Title: Tc00.1047053507107.40, Enoyl-CoA delta isomerase 1, mitochondrial in Trypanosoma cruzi

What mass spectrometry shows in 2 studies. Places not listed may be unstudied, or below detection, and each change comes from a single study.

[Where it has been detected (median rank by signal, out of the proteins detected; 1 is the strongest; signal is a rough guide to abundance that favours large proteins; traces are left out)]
amastigotes; no. 150 of 4700 (1 study)
trypomastigotes; no. 300 of 3400 (1 study)
cultured cells; no. 650 of 1900 (1 study)
epimastigotes; no. 1800 of 7500 (1 study)

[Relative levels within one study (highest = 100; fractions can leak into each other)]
amastigotes 100, trypomastigotes 62, epimastigotes 7

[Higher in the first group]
Trypanosoma cruzi CL Brener parasites; amastigote vs epimastigote stage: 14-fold (n=8)